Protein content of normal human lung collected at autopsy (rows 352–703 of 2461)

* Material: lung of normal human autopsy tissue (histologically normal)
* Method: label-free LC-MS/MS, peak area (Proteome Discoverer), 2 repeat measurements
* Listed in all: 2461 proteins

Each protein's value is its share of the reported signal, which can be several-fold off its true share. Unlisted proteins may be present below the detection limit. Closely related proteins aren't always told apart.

352. CAPZB | 0.03%
353. DYNLL2 | 0.03%
354. DYNLL1 | 0.03%
355. ARHGDIA | 0.03%
356. SLC25A3 | 0.03%
357. APMAP | 0.03%
358. TAGLN2 | 0.03%
359. YWHAB | 0.03%
360. ARPC4 | 0.03%
361. RPS3A | 0.03%
362. LSP1 | 0.03%
363. PYGB | 0.03%
364. COL1A1 | 0.029%
365. MMP9 | 0.029%
366. ACTR3 | 0.029%
367. RPS9 | 0.029%
368. CLTCL1 | 0.029%
369. GSTP1 | 0.029%
370. S100A8 | 0.029%
371. VAT1 | 0.029%
372. COL4A3 | 0.029%
373. RAB4A | 0.029%, found in 1 of 2
374. RAB43 | 0.029%, found in 1 of 2
375. RAB12 | 0.029%, found in 1 of 2
376. RAB33B | 0.029%, found in 1 of 2
377. RAB4B | 0.029%, found in 1 of 2
378. RAB39B | 0.029%, found in 1 of 2
379. RAB37 | 0.029%, found in 1 of 2
380. RAB30 | 0.029%, found in 1 of 2
381. SEPTIN11 | 0.029%
382. RPS27A | 0.029%
383. S100A6 | 0.029%
384. CTNNA1 | 0.029%
385. ANXA11 | 0.029%
386. ECH1 | 0.029%
387. TNXB | 0.029%
388. YWHAQ | 0.029%
389. HLA-DRB1 | 0.029%
390. PRDX6 | 0.029%
391. COX5B | 0.028%
392. PARK7 | 0.028%
393. KPNB1 | 0.028%
394. LAMA5 | 0.028%
395. PCBP2 | 0.028%
396. NKX1-2 | 0.027%, found in 1 of 2
397. HADHA | 0.027%
398. SYNCRIP | 0.027%
399. PLVAP | 0.027%
400. H1-5 | 0.027%
401. GEMIN5 | 0.027%, found in 1 of 2
402. RAB35 | 0.027%
403. RAB15 | 0.027%
404. FLOT1 | 0.027%
405. PCBP1 | 0.027%
406. PGAM1 | 0.026%
407. SEPTIN14 | 0.026%, found in 1 of 2
408. YWHAH | 0.026%
409. FBLN1 | 0.026%
410. SNAP91 | 0.026%
411. HSPE1 | 0.026%
412. ITGA2B | 0.026%
413. RPS3 | 0.026%
414. ADD1 | 0.026%
415. BCAM | 0.025%
416. CTSD | 0.025%
417. LDHB | 0.025%
418. H1-10 | 0.025%
419. SFN | 0.025%
420. RAN | 0.025%
421. ATP1A1 | 0.025%
422. SELENBP1 | 0.025%
423. ATP5ME | 0.025%, found in 1 of 2
424. ARL6IP5 | 0.025%
425. C4A | 0.025%
426. C4B | 0.025%
427. LCP1 | 0.025%
428. MAOA | 0.025%
429. MYLK | 0.025%
430. APOB | 0.025%
431. NES | 0.024%
432. DYNC1H1 | 0.024%
433. TNC | 0.024%
434. LRP1 | 0.024%
435. HNRNPR | 0.024%
436. LDHA | 0.024%
437. RPL4 | 0.024%
438. ARAP3 | 0.024%, found in 1 of 2
439. CPNE3 | 0.023%
440. SCARB2 | 0.023%
441. HP1BP3 | 0.023%
442. RAB1A | 0.023%
443. RAB1B | 0.023%
444. RRAS2 | 0.023%
445. CCT4 | 0.023%
446. AHSG | 0.023%
447. RCN1 | 0.023%
448. RBMX | 0.023%
449. SFPQ | 0.023%
450. DLD | 0.023%
451. SLC6A4 | 0.022%
452. TIMP3 | 0.022%
453. NUMA1 | 0.022%
454. CAVIN3 | 0.022%
455. EEF1D | 0.022%
456. STX7 | 0.022%
457. CA2 | 0.022%
458. GGACT | 0.022%
459. TLN2 | 0.022%
460. NPM1 | 0.022%
461. ANXA7 | 0.022%
462. TALDO1 | 0.022%
463. ERP29 | 0.022%
464. PPP1CB | 0.022%
465. PPP1CA | 0.022%
466. PPP1CC | 0.022%
467. RAB10 | 0.021%
468. DDX17 | 0.021%
469. RAB8B | 0.021%
470. CLIC1 | 0.021%
471. TMOD3 | 0.021%
472. APOA4 | 0.021%
473. TXNDC5 | 0.021%
474. IGKV2D-30 | 0.021%
475. IGKV2-28 | 0.021%
476. CSTB | 0.021%
477. GANAB | 0.021%
478. CPA3 | 0.021%
479. PGK1 | 0.021%
480. TMED9 | 0.021%
481. RAB8A | 0.021%
482. SAMHD1 | 0.02%
483. DHX9 | 0.02%
484. F13A1 | 0.02%
485. VDAC3 | 0.02%
486. MFGE8 | 0.02%
487. UQCRC1 | 0.02%
488. PRDX4 | 0.02%
489. ATP2A2 | 0.02%
490. PYGL | 0.02%
491. RPL19 | 0.02%
492. HSPA9 | 0.02%
493. CYB5B | 0.02%
494. PDLIM7 | 0.02%
495. MYADM | 0.02%, found in 1 of 2
496. RRAS | 0.019%
497. IDH2 | 0.019%
498. PLS1 | 0.019%
499. STT3A | 0.019%
500. MYO1A | 0.019%
501. SLCO2A1 | 0.019%
502. SUN2 | 0.019%
503. RTN4 | 0.019%
504. ATP1B3 | 0.019%
505. SRI | 0.019%
506. HSPD1 | 0.019%
507. SLC25A31 | 0.019%
508. RACK1 | 0.019%
509. AGRN | 0.019%
510. MATR3 | 0.019%
511. RAB14 | 0.018%
512. VAMP8 | 0.018%
513. DPYS | 0.018%, found in 1 of 2
514. RPL13 | 0.018%
515. DDX5 | 0.018%
516. HSPB6 | 0.018%
517. CFH | 0.018%
518. MAOB | 0.018%
519. RHOG | 0.018%
520. GCA | 0.018%
521. ARPC2 | 0.018%
522. ITGA3 | 0.018%
523. RPL30 | 0.018%
524. PICALM | 0.018%
525. ACTR3B | 0.018%
526. JCHAIN | 0.018%
527. MME | 0.018%
528. CDC42 | 0.018%
529. STAT1 | 0.018%
530. LIMS1 | 0.018%
531. IGKV3D-20 | 0.018%, found in 1 of 2
532. FBLN2 | 0.018%
533. COX6B1 | 0.018%
534. AKAP12 | 0.018%
535. ESAM | 0.018%
536. ILF2 | 0.017%
537. DLST | 0.017%
538. DNPEP | 0.017%
539. COL6A5 | 0.017%
540. CCT3 | 0.017%
541. CAT | 0.017%
542. ERP44 | 0.017%
543. C1QC | 0.017%
544. HADHB | 0.017%
545. UQCRC2 | 0.017%
546. CDH13 | 0.017%
547. HMGB1 | 0.017%
548. CLIC6 | 0.017%
549. EPX | 0.017%
550. RPL24 | 0.017%
551. MNDA | 0.017%
552. FABP1 | 0.017%, found in 1 of 2
553. CLDN5 | 0.017%
554. AIMP2 | 0.017%
555. AP2B1 | 0.017%
556. KANK2 | 0.017%
557. RAB13 | 0.016%
558. PSMA6 | 0.016%
559. HSP90AB3P | 0.016%
560. ACE | 0.016%
561. ITGAM | 0.016%
562. RAB3B | 0.016%
563. RAB3C | 0.016%
564. ZYX | 0.016%
565. BAX | 0.016%
566. RPS12 | 0.016%
567. EIF4A1 | 0.016%
568. LAMB1 | 0.016%
569. HMGB2 | 0.016%
570. RAB6A | 0.016%, found in 1 of 2
571. RAB6B | 0.016%, found in 1 of 2
572. GOT2 | 0.016%
573. NME2P1 | 0.016%
574. KRT19 | 0.016%
575. CAPN1 | 0.016%
576. APOC3 | 0.016%
577. PALLD | 0.016%
578. MYO1B | 0.016%
579. PLS3 | 0.016%
580. ALOX5AP | 0.016%
581. RAB5B | 0.016%
582. RAB5A | 0.016%
583. NCL | 0.016%
584. NHERF2 | 0.016%
585. MACF1 | 0.016%
586. RPL18 | 0.016%
587. CTNNB1 | 0.015%
588. ASPN | 0.015%
589. MAP4 | 0.015%
590. CPNE8 | 0.015%, found in 1 of 2
591. CPNE6 | 0.015%, found in 1 of 2
592. CPNE5 | 0.015%, found in 1 of 2
593. CPNE7 | 0.015%, found in 1 of 2
594. CPNE9 | 0.015%, found in 1 of 2
595. CPNE4 | 0.015%, found in 1 of 2
596. EEF1G | 0.015%
597. APEX1 | 0.015%
598. HLA-DQA2 | 0.015%
599. S100A4 | 0.015%
600. SSR4 | 0.015%
601. BPI | 0.015%
602. CXCL12 | 0.015%
603. CALD1 | 0.015%
604. SEPTIN9 | 0.015%
605. ATP1A3 | 0.015%
606. ATP1A2 | 0.015%
607. SEPTIN6 | 0.015%, found in 1 of 2
608. PPP2R1A | 0.015%
609. PSMA7 | 0.015%
610. ATP5PD | 0.015%
611. PSMA8 | 0.015%
612. EPB41L2 | 0.015%
613. RPS15A | 0.015%
614. CCT6A | 0.015%
615. NME1 | 0.015%
616. NAPSA | 0.015%
617. RPS19 | 0.015%
618. ATP1B1 | 0.015%, found in 1 of 2
619. HSD17B4 | 0.015%
620. ITIH2 | 0.015%
621. PSMB3 | 0.015%
622. LAMA4 | 0.015%
623. NAPA | 0.015%
624. AKR7A2 | 0.015%
625. GLO1 | 0.015%
626. TUFM | 0.015%
627. LMCD1 | 0.015%
628. DDX39A | 0.014%
629. COPB2 | 0.014%
630. ERGIC1 | 0.014%
631. ENDOD1 | 0.014%
632. LIMS2 | 0.014%
633. DLAT | 0.014%
634. SULT1A1 | 0.014%
635. KRT14 | 0.014%
636. KRT15 | 0.014%
637. KRT16 | 0.014%
638. KRT17 | 0.014%
639. MYLK2 | 0.014%
640. MAPK12 | 0.014%
641. MYLK3 | 0.014%
642. MAPK8 | 0.014%
643. MAPK14 | 0.014%
644. ESYT1 | 0.014%
645. UTRN | 0.014%
646. SOD3 | 0.014%
647. GNG2 | 0.014%
648. CD109 | 0.014%
649. CNN2 | 0.014%
650. SLPI | 0.014%
651. ENPEP | 0.014%
652. PSME1 | 0.014%
653. XRCC6 | 0.014%
654. AQP1 | 0.014%
655. CCT8 | 0.014%
656. NME2 | 0.014%
657. LAP3 | 0.014%
658. TMEM205 | 0.014%, found in 1 of 2
659. THY1 | 0.013%
660. TMEM43 | 0.013%
661. VCAN | 0.013%
662. PURA | 0.013%
663. WDR1 | 0.013%
664. ANO6 | 0.013%
665. ADD3 | 0.013%
666. PGM5 | 0.013%
667. PABPC1 | 0.013%
668. THBS1 | 0.013%
669. PRKG1 | 0.013%
670. C4BPA | 0.013%
671. CYC1 | 0.013%
672. CLIC5 | 0.013%
673. SLC25A11 | 0.013%
674. GLUD2 | 0.013%
675. OLFML3 | 0.013%
676. CD93 | 0.013%
677. RAD23B | 0.013%
678. RUVBL1 | 0.013%
679. JUP | 0.013%
680. ATP2A3 | 0.013%
681. RSU1 | 0.013%
682. SSR1 | 0.013%
683. GRN | 0.013%
684. MMRN2 | 0.013%
685. ACTR1B | 0.013%
686. TCP1 | 0.013%
687. CORO1C | 0.013%
688. OGDH | 0.013%
689. AIMP1 | 0.013%
690. ACTR1A | 0.013%
691. TGFB1I1 | 0.012%
692. DDX39B | 0.012%
693. GPD2 | 0.012%
694. PML | 0.012%
695. LAMB3 | 0.012%
696. MGST3 | 0.012%
697. RPS6 | 0.012%
698. SNX9 | 0.012%
699. CRIP2 | 0.012%, found in 1 of 2
700. CBR3 | 0.012%
701. PRKACA | 0.012%
702. SUB1 | 0.012%
703. PABPC4 | 0.012%